# Mus musculus Pdcd6ip Programmed cell death 6-interacting protein (entries 1 to 272 of 544)

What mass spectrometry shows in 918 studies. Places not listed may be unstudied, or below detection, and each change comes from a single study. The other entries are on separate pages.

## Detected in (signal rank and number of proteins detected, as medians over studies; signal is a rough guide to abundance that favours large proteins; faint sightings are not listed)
  B16-F10 cells	no. 110 of 7400 (1 study)
  MH22a cells	no. 100 of 6300 (1 study)
  mini-oocytes	no. 100 of 6000 (1 study)
  lung fibroblasts	no. 120 of 7100 (1 study)
  cortical astrocytes	no. 130 of 6500 (1 study)
  cardiac endothelial cells	no. 75 of 2100 (1 study)
  full-grown oocytes	no. 96 of 3200 (2 studies, 86 to 110)
  1-cell embryo	no. 82 of 2000 (2 studies, 82 to 83)
  LLC cells	no. 140 of 5500 (1 study)
  4-cell embryo	no. 78 of 1700 (4 studies, 74 to 210)
  2-cell embryo	no. 82 of 1800 (2 studies, 77 to 88)
  metaphase II oocytes	no. 78 of 1600 (1 study)
  8-cell embryo	no. 89 of 1900 (4 studies, 72 to 240)
  colon epithelium (Mus musculus with Citrobacter rodentium)	no. 170 of 6300 (1 study)
  skin fibroblasts	no. 160 of 5400 (1 study)
  lens fiber cells	no. 100 of 2300 (1 study)
  B16 cells	no. 170 of 5600 (1 study)
  alveolar type 2 cells	no. 140 of 3700 (1 study)
  Paneth cells	no. 160 of 4600 (1 study)
  preosteoclasts	no. 180 of 5600 (1 study)
  Paneth cells (Mus musculus with Salmonella enterica)	no. 160 of 4600 (1 study)
  dorsal root ganglion macrophages	no. 110 of 1900 (1 study)
  germinal vesicle oocytes	no. 160 of 3800 (2 studies, 96 to 220)
  spleen T cells	no. 150 of 3300 (1 study)
  cytotoxic T cells	no. 220 of 6600 (5 studies, 200 to 240)
  spermatocytes	no. 220 of 7000 (1 study)
  dendritic cells	no. 65 of 560 (1 study)
  lymph node T cells	no. 230 of 7000 (1 study)
  glomeruli	no. 280 of 9700 (1 study)
  blood basophils	no. 170 of 3700 (1 study)
  oocytes	no. 130 of 2000 (8 studies, middle half 67 to 250)
  alveolar macrophages	no. 190 of 4000 (1 study)
  LM3 cells	no. 220 of 5800 (1 study)
  liver sinusoidal endothelial cells	no. 240 of 6500 (1 study)
  pericytes	no. 210 of 5000 (1 study)
  bone marrow neutrophils	no. 190 of 4000 (3 studies, 160 to 760)
  podocytes	no. 230 of 5500 (2 studies, 220 to 240)
  MutuDC cells	no. 250 of 6400 (1 study)
  CLU177 cells	no. 200 of 4100 (1 study)
  primary neurons	no. 310 of 9200 (1 study)
  natural killer cells	no. 220 of 4600 (2 studies, 150 to 280)
  late 2-cell embryo	no. 230 of 5200 (2 studies, 220 to 250)
  naive CD8+ T cells	no. 220 of 4700 (2 studies, 170 to 280)
  liver endothelial cells	no. 210 of 4100 (1 study)
  late 1-cell embryo	no. 240 of 5200 (2 studies, 220 to 260)
  sublingual gland	no. 220 of 3900 (1 study)
  cortical thymic epithelial cells	no. 200 of 2900 (1 study)
  reticulocytes	no. 170 of 2000 (1 study)
  lung neutrophils	no. 240 of 4000 (2 studies, 230 to 250)
  morula	no. 190 of 2400 (4 studies, 69 to 610)
  peritoneal exudate cells	no. 270 of 4700 (1 study)
  reprogrammed hepatocytes	no. 240 of 3800 (1 study)
  CD4+ T cells	no. 310 of 6100 (9 studies, middle half 190 to 600)
  MII oocytes	no. 250 of 3800 (4 studies, 92 to 280)
  peritoneal mast cells	no. 280 of 4700 (1 study)
  pulmonary artery smooth muscle cells	no. 190 of 2200 (1 study)
  embryo head	no. 350 of 7400 (1 study)
  Th17 cells	no. 280 of 4600 (2 studies, 260 to 300)
  activated splenocytes	no. 300 of 5000 (1 study)
  peripheral nerve	no. 230 of 2900 (1 study)
  mast cells	no. 360 of 6600 (1 study)
  ventral tegmental area	no. 250 of 3200 (1 study)
  blastocyst	no. 290 of 4200 (5 studies, 240 to 940)
  T cells	no. 320 of 5100 (4 studies, 210 to 570)
  distal colon	no. 350 of 6000 (1 study)
  bEnd.3 cells	no. 330 of 5300 (2 studies, 150 to 510)
  submandibular gland	no. 290 of 3900 (1 study)
  monocytic MDSCs	no. 200 of 1900 (1 study)
  prefrontal cortex	no. 350 of 5600 (4 studies, 230 to 600)
  hepatocellular carcinoma tumor	no. 160 of 1100 (1 study)
  N9 microglia	no. 370 of 6300 (1 study)
  oocytes and preimplantation embryos	no. 250 of 2600 (1 study)
  CD8+ T cells	no. 390 of 6500 (15 studies, middle half 230 to 530)
  T-cell blasts	no. 310 of 4100 (1 study)
  gastric epithelial cells	no. 320 of 4400 (1 study)
  fibroblasts	no. 390 of 6400 (2 studies, 170 to 620)
  glomerular endothelial cells	no. 310 of 4000 (1 study)
  Th2 cells	no. 430 of 7200 (2 studies, 220 to 640)
  tenocytes	no. 400 of 6200 (1 study)
  diaphragm	no. 400 of 6100 (1 study)
  naive CD4+ T cells	no. 300 of 3500 (4 studies, 63 to 580)
  spermatogonia	no. 400 of 5900 (2 studies, 360 to 440)
  embryo	no. 390 of 5400 (2 studies, 170 to 600)
  proximal colon	no. 410 of 5900 (1 study)
  AML cells	no. 400 of 5600 (1 study)
  γδT17 cells	no. 420 of 6100 (1 study)
  Ba/F3 cells	no. 380 of 4900 (3 studies, 290 to 410)
  blood progenitor cells	no. 500 of 8300 (1 study)
  intestinal organoids	no. 380 of 4600 (3 studies, 370 to 950)
  lymph node fibroblastic reticular cells	no. 290 of 2800 (1 study)
  bone marrow monocytes	no. 360 of 4100 (1 study)
  colonic mucus	no. 220 of 1500 (1 study)
  forebrain	no. 390 of 4700 (2 studies, 170 to 610)
  lens	no. 320 of 3100 (2 studies, 230 to 400)
  nucleus pulposus	no. 370 of 4300 (1 study)
  TtT/GF cells	no. 250 of 2000 (1 study)
  E0771 cells	no. 440 of 6000 (1 study)
  NIH-3T3 cells	no. 380 of 4300 (9 studies, middle half 310 to 430)
  synovial fluid	no. 260 of 2000 (1 study)
  NSC-34 cells	no. 480 of 6300 (1 study)
  colon (Mus musculus with Citrobacter rodentium)	no. 410 of 4700 (1 study)
  femur	no. 470 of 6200 (1 study)
  spinal cord neural stem cells	no. 440 of 5400 (1 study)
  lung adenocarcinoma cells	no. 450 of 5500 (1 study)
  kidney glomerulus	no. 560 of 8800 (1 study)
  immortalized macrophages	no. 350 of 3400 (2 studies, 310 to 390)
  spleen	no. 490 of 6300 (12 studies, middle half 280 to 920)
  Hoxb8-derived macrophages	no. 440 of 5100 (2 studies, 320 to 560)
  bone marrow pro/pre-B cells	no. 400 of 4200 (1 study)
  paw skin	no. 510 of 6900 (2 studies, 460 to 570)
  CT26 cells	no. 280 of 2100 (1 study)
  activated T cells	no. 290 of 2300 (1 study)
  cecum	no. 400 of 4200 (1 study)
  osteoclasts	no. 360 of 3400 (1 study)
  lung tumor	no. 440 of 5000 (2 studies, 380 to 500)
  MPC3 cells	no. 320 of 2500 (1 study)
  macrophages	no. 470 of 5500 (2 studies, 320 to 620)
  B cells	no. 490 of 6000 (3 studies, 310 to 500)
  colon epithelial cells	no. 440 of 4700 (5 studies, 170 to 440)
  kidney abscess (Mus musculus with Staphylococcus aureus)	no. 290 of 2100 (1 study)
  testis	no. 480 of 5500 (8 studies, middle half 330 to 750)
  activated B cells	no. 570 of 7800 (2 studies, 560 to 580)
  forearm bone	no. 520 of 6400 (1 study)
  thymus	no. 580 of 7800 (3 studies, 250 to 850)
  ML-1 cells	no. 560 of 7000 (1 study)
  spleen B cells	no. 520 of 5900 (2 studies, 490 to 540)
  iKras PDAC cells	no. 480 of 5100 (1 study)
  embryonic fibroblasts	no. 470 of 4800 (26 studies, middle half 260 to 670)
  colon	no. 390 of 3300 (12 studies, middle half 350 to 490)
  pancreatic cancer organoids	no. 490 of 5100 (1 study)
  pelvis	no. 540 of 6100 (1 study)
  dorsal root ganglion	no. 610 of 7900 (3 studies, 550 to 1500)
  pancreatic islets	no. 530 of 5700 (6 studies, 87 to 790)
  cultured hippocampal neurons	no. 470 of 4400 (1 study)
  lung	no. 500 of 5000 (21 studies, middle half 350 to 760)
  thalamus	no. 510 of 5200 (2 studies, 290 to 720)
  calvarial osteoblasts	no. 490 of 4800 (1 study)
  abscess interface (Mus musculus with Staphylococcus aureus)	no. 330 of 2200 (1 study)
  kidney medullary cells	no. 470 of 4200 (1 study)
  bone marrow inflammatory monocytes	no. 600 of 6700 (1 study)
  mesangial cells	no. 440 of 3500 (1 study)
  cecal submucosal edema	no. 340 of 2100 (1 study)
  spinal cord macrophages	no. 680 of 8400 (1 study)
  back skin	no. 450 of 3600 (1 study)
  peritoneal macrophages	no. 620 of 6800 (1 study)
  visceral adipose tissue	no. 600 of 6300 (2 studies, 480 to 730)
  RAW264.7 cells (Mus musculus with Streptococcus suis)	no. 400 of 2800 (1 study)
  forepaw	no. 450 of 3500 (1 study)
  induced regulatory T cells	no. 470 of 3800 (1 study)
  primary myoblasts	no. 550 of 5000 (2 studies, 440 to 650)
  bone marrow-derived macrophages	no. 460 of 3600 (13 studies, middle half 160 to 550)
  cardiomyocytes	no. 480 of 3900 (2 studies, 400 to 570)
  rectus femoris muscle	no. 400 of 2700 (1 study)
  heart left ventricle	no. 460 of 3500 (6 studies, 170 to 630)
  NCU10K cells	no. 470 of 3600 (1 study)
  round spermatids	no. 610 of 6100 (2 studies, 270 to 960)
  splenic red pulp macrophages	no. 630 of 6400 (1 study)
  muscle	no. 470 of 3500 (2 studies, 450 to 480)
  BMA3.1A7 cells	no. 590 of 5500 (1 study)
  ovary	no. 660 of 6900 (2 studies, 530 to 790)
  activated CD4+ T cells	no. 540 of 4600 (2 studies, 460 to 620)
  Pfa1 cells	no. 520 of 4100 (1 study)
  C2C12 cells	no. 630 of 6100 (2 studies, 590 to 680)
  small cell lung cancer cells	no. 620 of 5700 (1 study)
  hepatoma cells	no. 760 of 8600 (1 study)
  cornea (Mus musculus with Homo sapiens)	no. 240 of 830 (1 study)
  type II pneumocytes	no. 330 of 1600 (1 study)
  cultured microglia	no. 700 of 7000 (1 study)
  subcutaneous adipose tissue	no. 660 of 6200 (2 studies, 580 to 730)
  cochlea	no. 300 of 1300 (1 study)
  thoracic aorta	no. 750 of 7900 (1 study)
  immortalized bone marrow-derived macrophages	no. 570 of 4400 (5 studies, 130 to 1000)
  lacrimal gland	no. 330 of 1500 (1 study)
  gonadal white adipocytes	no. 750 of 7600 (1 study)
  posterior presomitic mesoderm	no. 750 of 7400 (1 study)
  Hoxb8-derived neutrophils	no. 550 of 3900 (1 study)
  epididymal white adipose tissue	no. 610 of 4800 (5 studies, 190 to 1100)
  right atrium	no. 650 of 5500 (2 studies, 410 to 900)
  left atrium	no. 640 of 5300 (2 studies, 390 to 900)
  bronchoalveolar lavage fluid	no. 380 of 1900 (2 studies, 180 to 590)
  splenic CD4+ T cells	no. 370 of 1700 (1 study)
  tear fluid	no. 330 of 1300 (2 studies, 280 to 370)
  bone marrow-derived dendritic cells (Mus musculus with Murine coronavirus)	no. 460 of 2600 (1 study)
  somites	no. 780 of 7500 (1 study)
  anterior presomitic mesoderm	no. 790 of 7500 (1 study)
  aorta	no. 480 of 2800 (6 studies, 330 to 880)
  lung tumor-derived cells	no. 390 of 1800 (1 study)
  cornea	no. 290 of 1000 (2 studies, 220 to 370)
  marginal zone B cells	no. 660 of 4900 (1 study)
  splenic marginal zone B cells	no. 660 of 4900 (1 study)
  bone marrow	no. 490 of 2600 (5 studies, 460 to 1100)
  AML12 cells	no. 600 of 4100 (3 studies, 210 to 730)
  sciatic nerve	no. 710 of 5500 (6 studies, 170 to 950)
  kidney (Mus musculus with Mouse kidney parvovirus)	no. 440 of 2100 (1 study)
  BV-2 cells	no. 740 of 6000 (5 studies, 240 to 930)
  olfactory bulb	no. 580 of 3600 (3 studies, 570 to 790)
  pancreas	no. 680 of 4800 (4 studies, 480 to 1000)
  GT1-7 cells	no. 590 of 3700 (1 study)
  preMegE bone marrow progenitors	no. 640 of 4200 (1 study)
  calvaria	no. 680 of 4600 (1 study)
  embryonic cerebral cortex	no. 800 of 6200 (2 studies, 200 to 1400)
  aortic arch	no. 450 of 1900 (2 studies, 200 to 710)
  RAW264.7 cells	no. 720 of 4900 (5 studies, 390 to 1200)
  Y1 cells	no. 600 of 3400 (1 study)
  head	no. 800 of 5800 (1 study)
  astrocytes	no. 870 of 6800 (2 studies, 770 to 960)
  preCFU-E bone marrow progenitors	no. 700 of 4400 (1 study)
  EpH4 cells	no. 450 of 1800 (1 study)
  kidney	no. 730 of 4800 (28 studies, middle half 500 to 1300)
  bone marrow-derived dendritic cells	no. 570 of 2900 (2 studies, 500 to 630)
  middle cerebral artery	no. 350 of 1100 (1 study)
  IMG microglial cells	no. 950 of 7700 (2 studies, 870 to 1000)
  colon enterocytes	no. 420 of 1500 (1 study)
  cerebral cortex	no. 730 of 4400 (16 studies, middle half 630 to 1400)
  intestinal crypts	no. 670 of 3800 (2 studies, 600 to 750)
  pancreatic cancer cells	no. 930 of 7100 (1 study)
  frontal cortex	no. 820 of 5400 (2 studies, 780 to 850)
  blood myeloid cells	no. 860 of 6000 (1 study)
  ileum	no. 440 of 1600 (3 studies, 360 to 640)
  saliva	no. 580 of 2700 (1 study)
  Neuro-2a cells	no. 940 of 6900 (3 studies, 560 to 1200)
  striatum	no. 790 of 4900 (10 studies, middle half 670 to 950)
  small mesenteric artery	no. 370 of 1100 (1 study)
  feces (microbial community with Mus musculus)	no. 310 of 750 (1 study)
  neural retina	no. 900 of 6200 (2 studies, 560 to 1200)
  KPK cells	no. 690 of 3700 (1 study)
  3T3-L1 adipocytes	no. 620 of 3000 (1 study)
  adipose tissue	no. 920 of 6500 (1 study)
  stomach	no. 1000 of 7700 (3 studies, 950 to 1500)
  colon absorptive progenitor cells	no. 470 of 1600 (1 study)
  bone marrow-derived macrophages (Mus musculus with Mycobacterium avium)	no. 540 of 2100 (1 study)
  corpus callosum	no. 830 of 5100 (2 studies, 620 to 1000)
  brain	no. 770 of 4400 (45 studies, middle half 440 to 1100)
  J774A.1 cells	no. 900 of 5900 (1 study)
  brainstem	no. 820 of 5000 (2 studies, 290 to 1400)
  microglia	no. 870 of 5600 (10 studies, middle half 570 to 970)
  muscle-tendon junction	no. 680 of 3400 (1 study)
  mIMCD-3 cells	no. 840 of 5100 (2 studies, 570 to 1100)
  muscle satellite cells	no. 610 of 2700 (1 study)
  heart	no. 700 of 3500 (34 studies, middle half 540 to 1100)
  flexor digitorum brevis muscle	no. 490 of 1700 (1 study)
  hippocampus	no. 780 of 4200 (42 studies, middle half 600 to 1300)
  gastruloids	no. 860 of 5000 (1 study)
  lineage-negative bone marrow cells	no. 770 of 4000 (1 study)
  colon tuft cells	no. 350 of 830 (1 study)
  urine	no. 440 of 1300 (2 studies, 280 to 600)
  hematopoietic progenitor cells	no. 990 of 6600 (1 study)
  pluripotent stem cells	no. 1000 of 7000 (1 study)
  liver	no. 850 of 4800 (90 studies, middle half 510 to 1200)
  right ventricle	no. 850 of 4800 (4 studies, 460 to 1400)
  glomerulus	no. 800 of 4200 (5 studies, 410 to 1200)
  small intestine epithelium	no. 810 of 4200 (2 studies, 690 to 920)
  large intestine	no. 1100 of 7300 (1 study)
  neocortex	no. 890 of 5100 (1 study)
  neural progenitor cells	no. 860 of 4600 (2 studies, 770 to 950)
  jejunum	no. 850 of 4500 (4 studies, 190 to 2600)
  colon crypt stem cells	no. 510 of 1600 (1 study)
  ear dermis	no. 570 of 2000 (1 study)
  leukemia stem cells	no. 1000 of 6100 (2 studies, 720 to 1300)
  hypothalamus	no. 810 of 3900 (9 studies, middle half 610 to 1000)
  kidney tubules	no. 1000 of 6100 (2 studies, 990 to 1000)
  midbrain	no. 920 of 5100 (1 study)
  skin	no. 660 of 2600 (4 studies, 400 to 890)
  cancer-associated fibroblasts	no. 960 of 5500 (1 study)
  small intestine	no. 940 of 5200 (3 studies, 490 to 1300)
  spinal cord	no. 750 of 3300 (5 studies, 310 to 1400)
  heart infarct border zone	no. 710 of 2900 (1 study)
  muscle stem cells	no. 1000 of 5900 (2 studies, 660 to 1400)
  left ventricle	no. 910 of 4700 (6 studies, 460 to 1300)
  Hoxb8 progenitor cells	no. 920 of 4800 (1 study)
  Hoxb8-FL cells	no. 690 of 2600 (1 study)
  fetal liver HSPCs	no. 840 of 3800 (1 study)